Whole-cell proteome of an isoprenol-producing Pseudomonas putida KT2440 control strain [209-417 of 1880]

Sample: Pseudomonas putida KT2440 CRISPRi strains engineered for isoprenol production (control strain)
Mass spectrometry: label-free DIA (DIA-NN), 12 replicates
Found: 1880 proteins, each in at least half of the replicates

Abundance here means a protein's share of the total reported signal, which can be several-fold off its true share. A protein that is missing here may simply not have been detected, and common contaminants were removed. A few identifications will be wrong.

209. relA – GTP pyrophosphokinase [1100 ppm]
210. trpE – Anthranilate synthase component 1 [1100 ppm]
211. serA – D-3-phosphoglycerate dehydrogenase [1100 ppm]
212. tolB – Tol-Pal system protein TolB [1100 ppm]
213. pgk – Phosphoglycerate kinase [1100 ppm]
214. bamB – Outer membrane protein assembly factor BamB [1100 ppm]
215. livK – Branched-chain amino acids ABC transporter-periplasmic leucine binding subunit [1100 ppm]
216. PP_2304 – Periplasmic chaperone PpiD [1000 ppm]
217. aroA – 3-phosphoshikimate 1-carboxyvinyltransferase [1000 ppm]
218. ptsP – phosphoenolpyruvate--protein phosphotransferase [1000 ppm]
219. davD – Glutarate-semialdehyde dehydrogenase [1000 ppm]
220. glnS – Glutamine--tRNA ligase [1000 ppm]
221. dacA – serine-type D-Ala-D-Ala carboxypeptidase [1000 ppm]
222. grpE – Protein GrpE [1000 ppm]
223. metG – Methionine--tRNA ligase [1000 ppm]
224. hupN – DNA-binding protein HU, form N [1000 ppm]
225. gyrB – DNA gyrase subunit B [1000 ppm]
226. pqqC – Pyrroloquinoline-quinone synthase [1000 ppm]
227. hflC – Protein HflC [990 ppm]
228. lon-I – Lon protease [990 ppm]
229. tyrS – Tyrosine--tRNA ligase [990 ppm]
230. pmbA – Regulatory protease [980 ppm]
231. lptD – LPS-assembly protein LptD [980 ppm]
232. rplQ – Large ribosomal subunit protein bL17 [950 ppm]
233. gltX – Glutamate--tRNA ligase [950 ppm]
234. thiC – Phosphomethylpyrimidine synthase [950 ppm]
235. icd – Isocitrate dehydrogenase [930 ppm]
236. lptE – LPS-assembly lipoprotein LptE [930 ppm]
237. accC – Biotin carboxylase [920 ppm]
238. argD – Acetylornithine aminotransferase [920 ppm]
239. frr – Ribosome-recycling factor [910 ppm]
240. adk – Adenylate kinase [900 ppm]
241. dps – DNA-binding stress protein [900 ppm]
242. srmB – ATP-dependent DEAD-box RNA helicase require for 50S ribosomal subunit biogenesis [890 ppm]
243. glgP – Alpha-1,4 glucan phosphorylase [890 ppm]
244. PP_0913 – Imelysin-like domain-containing protein [890 ppm]
245. rhlE – ATP-dependent RNA helicase RhlE [880 ppm]
246. purF – Amidophosphoribosyltransferase [880 ppm]
247. cynT – Carbonic anhydrase [870 ppm]
248. kguK – 2-ketogluconokinase [870 ppm]
249. suhB – Inositol-1-monophosphatase [870 ppm]
250. lpxC – UDP-3-O-acyl-N-acetylglucosamine deacetylase [870 ppm]
251. PP_1478 – Xenobiotic reductase [870 ppm]
252. fadB – Fatty acid oxidation complex subunit alpha [870 ppm]
253. surA – Chaperone SurA [870 ppm]
254. PP_1776 – mannose-1-phosphate guanylyltransferase [850 ppm]
255. mcpS – Methyl-accepting chemotaxis protein McpS [850 ppm]
256. phoP – Two component system DNA-binding transcriptional dual regulator [850 ppm]
257. gnuK – Gluconokinase [840 ppm]
258. pgm – Phosphoglucomutase [840 ppm]
259. alaC – Aminotransferase [840 ppm]
260. purC – Phosphoribosylaminoimidazole-succinocarboxamide synthase [830 ppm]
261. hflK – Protein HflK [830 ppm]
262. secB – Protein-export protein SecB [830 ppm]
263. leuD – 3-isopropylmalate dehydratase small subunit [830 ppm]
264. PP_1238 – Lipoprotein [830 ppm]
265. hisD – Histidinol dehydrogenase [820 ppm]
266. davT – 5-aminovalerate aminotransferase DavT [820 ppm]
267. dapD – 2,3,4,5-tetrahydropyridine-2,6-dicarboxylate N-succinyltransferase [820 ppm]
268. rffG – dTDP-glucose 4,6-dehydratase [820 ppm]
269. PP_0763 – Medium-chain-fatty-acid CoA ligase [810 ppm]
270. ttgB – Probable efflux pump membrane transporter TtgB [800 ppm]
271. bamA – Outer membrane protein assembly factor BamA [800 ppm]
272. PP_1635 – DNA-binding response regulator [800 ppm]
273. pyrC – Dihydroorotase [800 ppm]
274. PP_4178 – Dienelactone hydrolase family protein [790 ppm]
275. nuoF – NADH-quinone oxidoreductase subunit F [790 ppm]
276. fklB-II – Peptidyl-prolyl cis-trans isomerase [790 ppm]
277. fabB – 3-oxoacyl-[acyl-carrier-protein] synthase 1 [790 ppm]
278. aldB-I – Aldehyde dehydrogenase [790 ppm]
279. serC – Phosphoserine aminotransferase [790 ppm]
280. tolC – Agglutination protein [780 ppm]
281. trpA – Tryptophan synthase alpha chain [780 ppm]
282. bfr-II – Bacterioferritin [770 ppm]
283. clpA – ATP-dependent serine protease [770 ppm]
284. secD – Protein translocase subunit SecD [770 ppm]
285. fbp – Fructose-1,6-bisphosphatase class 1 [770 ppm]
286. dapA – 4-hydroxy-tetrahydrodipicolinate synthase [760 ppm]
287. serS – Serine--tRNA ligase [760 ppm]
288. rpsO – Small ribosomal subunit protein uS15 [760 ppm]
289. PP_1430 – Probable periplasmic serine endoprotease DegP-like [750 ppm]
290. PP_0129 – diguanylate cyclase [750 ppm]
291. sthA – Soluble pyridine nucleotide transhydrogenase [750 ppm]
292. rpsS – Small ribosomal subunit protein uS19 [740 ppm]
293. mmsB – 3-hydroxyisobutyrate dehydrogenase [740 ppm]
294. serB – Phosphoserine phosphatase [740 ppm]
295. iscS – Cysteine desulfurase IscS [740 ppm]
296. dnaJ – Chaperone protein DnaJ [740 ppm]
297. accD – Acetyl-coenzyme A carboxylase carboxyl transferase subunit beta [740 ppm]
298. pepN – Aminopeptidase N [740 ppm]
299. ftsA – Cell division protein FtsA [730 ppm]
300. gpmI – 2,3-bisphosphoglycerate-independent phosphoglycerate mutase [730 ppm]
301. PP_2688 – Circularly permuted ATP-grasp type 2 domain-containing protein [730 ppm]
302. PP_1325 – Lipoprotein [720 ppm]
303. metK – S-adenosylmethionine synthase [720 ppm]
304. purD – Phosphoribosylamine--glycine ligase [720 ppm]
305. hisZ – ATP phosphoribosyltransferase regulatory subunit [720 ppm]
306. fur – Ferric uptake regulation protein [710 ppm]
307. trpC – Indole-3-glycerol phosphate synthase [710 ppm]
308. dksA – RNA polymerase-binding transcription factor DksA [710 ppm]
309. slyB – Outer membrane lipoprotein [710 ppm]
310. PP_4684 – Aminoglycoside phosphotransferase domain-containing protein [710 ppm]
311. PP_1600 – Skp-like protein [700 ppm]
312. cysK – Cysteine synthase [700 ppm]
313. accB – Biotin carboxyl carrier protein of acetyl-CoA carboxylase [700 ppm]
314. argT – Lysine / arginine / ornithine ABC transporter-periplasmic binding protein [700 ppm]
315. cysD – Sulfate adenylyltransferase subunit 2 [700 ppm]
316. hscA – Chaperone protein HscA homolog [700 ppm]
317. trpS – Tryptophan--tRNA ligase [690 ppm]
318. ansB – Glutaminase-asparaginase [690 ppm]
319. nadE – NH(3)-dependent NAD(+) synthetase [690 ppm]
320. fpr-I – ferredoxin--NADP(+) reductase [690 ppm]
321. hfq – RNA-binding protein Hfq [680 ppm]
322. fabA – 3-hydroxydecanoyl-[acyl-carrier-protein] dehydratase [680 ppm]
323. PP_4867 – Branched-chain amino acid ABC transporter, periplasmic amino acid-binding protein (BraC-like) [680 ppm]
324. ilvH – Acetolactate synthase small subunit [670 ppm]
325. nusG – Transcription termination/antitermination protein NusG [670 ppm]
326. ridA – Aminoacrylate/iminopropionate hydrolase/deaminase [660 ppm]
327. rapA – RNA polymerase-associated protein RapA [660 ppm]
328. pgi2 – Glucose-6-phosphate isomerase 2 [650 ppm]
329. hisG – ATP phosphoribosyltransferase [650 ppm]
330. cysH – Adenosine 5'-phosphosulfate reductase [640 ppm]
331. uup – ATP-binding protein Uup [640 ppm]
332. PP_4203 – Electron transfer flavoprotein-ubiquinone oxidoreductase [630 ppm]
333. pheS – Phenylalanine--tRNA ligase alpha subunit [630 ppm]
334. lepA – Elongation factor 4 [630 ppm]
335. gdhA – Glutamate dehydrogenase [630 ppm]
336. PP_3662 – AMP nucleosidase [630 ppm]
337. speC – ornithine decarboxylase [620 ppm]
338. trxA – Thioredoxin [620 ppm]
339. fliY – Periplasmic cystine-binding protein [620 ppm]
340. gntT – D-gluconate transporter [620 ppm]
341. gltD – Glutamate synthase (NADPH) beta subunit [610 ppm]
342. argB – Acetylglutamate kinase [610 ppm]
343. proA – Gamma-glutamyl phosphate reductase [610 ppm]
344. purT – Formate-dependent phosphoribosylglycinamide formyltransferase [600 ppm]
345. truB – tRNA pseudouridine synthase B [600 ppm]
346. gatA – Glutamyl-tRNA(Gln) amidotransferase subunit A [590 ppm]
347. ttgC – Probable efflux pump outer membrane protein TtgC [590 ppm]
348. hom – Homoserine dehydrogenase [590 ppm]
349. trpD – Anthranilate phosphoribosyltransferase [590 ppm]
350. gatB – Aspartyl/glutamyl-tRNA(Asn/Gln) amidotransferase subunit B [590 ppm]
351. carA – Carbamoyl phosphate synthase small chain [580 ppm]
352. polA – DNA polymerase I [580 ppm]
353. hisA – 1-(5-phosphoribosyl)-5-[(5-phosphoribosylamino)methylideneamino] imidazole-4-carboxamide isomerase [580 ppm]
354. glmM – Phosphoglucosamine mutase [580 ppm]
355. argC1 – N-acetyl-gamma-glutamyl-phosphate reductase 1 [580 ppm]
356. PP_4798 – Membrane-bound lytic murein transglycosylase [580 ppm]
357. mnmG – tRNA uridine 5-carboxymethylaminomethyl modification enzyme MnmG [580 ppm]
358. ppk – Polyphosphate kinase [570 ppm]
359. rfbA – Glucose-1-phosphate thymidylyltransferase [570 ppm]
360. adhP – alcohol dehydrogenase [570 ppm]
361. der – GTPase Der [570 ppm]
362. fleQ – Transcriptional regulator FleQ [570 ppm]
363. urtA – Urea ABC transporter, periplasmic protein [560 ppm]
364. ycgR – Flagellar brake protein YcgR [560 ppm]
365. PP_1291 – PhoH family protein [560 ppm]
366. PP_4975 – Long-chain acyl-CoA thioester hydrolase family protein [560 ppm]
367. PP_1157 – Acetolactate synthase [560 ppm]
368. PP_1780 – Mannosyltransferase [560 ppm]
369. metH – Methionine synthase [550 ppm]
370. hemB – Delta-aminolevulinic acid dehydratase [550 ppm]
371. ahpC – Alkyl hydroperoxide reductase C [550 ppm]
372. hpf – Ribosome hibernation promoting factor [550 ppm]
373. ispG – 4-hydroxy-3-methylbut-2-en-1-yl diphosphate synthase (flavodoxin) [550 ppm]
374. pyrB – Aspartate carbamoyltransferase catalytic subunit [550 ppm]
375. mqo2 – Probable malate:quinone oxidoreductase 2 [540 ppm]
376. PP_4332 – Chemotaxis protein CheW [540 ppm]
377. obg – GTPase Obg [540 ppm]
378. accA – Acetyl-coenzyme A carboxylase carboxyl transferase subunit alpha [540 ppm]
379. fklB-I – Peptidyl-prolyl cis-trans isomerase [540 ppm]
380. cysS – Cysteine--tRNA ligase [540 ppm]
381. katG – Catalase-peroxidase [540 ppm]
382. PP_4545 – Beta-ketodecanoyl-(Acyl-carrier-protein) synthase [540 ppm]
383. PP_2687 – DUF403 domain-containing protein [540 ppm]
384. minD – Septum site-determining protein MinD [530 ppm]
385. glyQ – Glycine--tRNA ligase alpha subunit [530 ppm]
386. coaD – Phosphopantetheine adenylyltransferase [530 ppm]
387. aroC – Chorismate synthase [520 ppm]
388. ybiT – ATP-binding component of a transport system [520 ppm]
389. PP_0753 – Lipoprotein [520 ppm]
390. acnA-I – Aconitate hydratase [520 ppm]
391. purM – Phosphoribosylformylglycinamidine cyclo-ligase [520 ppm]
392. PP_1791 – Homocitrate synthase [510 ppm]
393. pyrD – Dihydroorotate dehydrogenase (quinone) [510 ppm]
394. rdgC – Recombination-associated protein RdgC [510 ppm]
395. argJ – Arginine biosynthesis bifunctional protein ArgJ [510 ppm]
396. PP_3693 – Transcriptional regulator MvaT, P16 subunit [500 ppm]
397. hisC – Histidinol-phosphate aminotransferase [500 ppm]
398. PP_4944 – Carbamoyltransferase [500 ppm]
399. trxB – Thioredoxin reductase [500 ppm]
400. PP_1787 – Tetratricopeptide repeat protein [490 ppm]
401. proI – Pyrroline-5-carboxylate reductase [490 ppm]
402. PP_0766 – DUF1329 domain-containing protein [490 ppm]
403. PP_3383 – Gluconate 2-dehydrogenase flavoprotein subunit [490 ppm]
404. fliD – Flagellar hook-associated protein 2 [490 ppm]
405. mutS – DNA mismatch repair protein MutS [490 ppm]
406. PP_0870 – Glycine betaine/carnitine/choline ABC transporter, periplasmic binding protein [480 ppm]
407. spuE – Spermidine/putrescine ABC transporter-periplasmic subunit [480 ppm]
408. hemL – Glutamate-1-semialdehyde 2,1-aminomutase [480 ppm]
409. rpmF – Large ribosomal subunit protein bL32 [480 ppm, found in 11 of 12]
410. dppA-III – Dipeptide ABC transporter-periplasmic binding protein [480 ppm]
411. ghrB – 2-ketoaldonate reductase / hydroxypyruvate/glyoxylate reductase [480 ppm]
412. PP_3492 – Short-chain acyl-CoA dehydrogenase [480 ppm]
413. amn – AMP nucleosidase [470 ppm]
414. tal – Transaldolase [470 ppm]
415. tpx – Thiol peroxidase [470 ppm]
416. dnaN – Beta sliding clamp [470 ppm]
417. lysA-II – Diaminopimelate decarboxylase [470 ppm]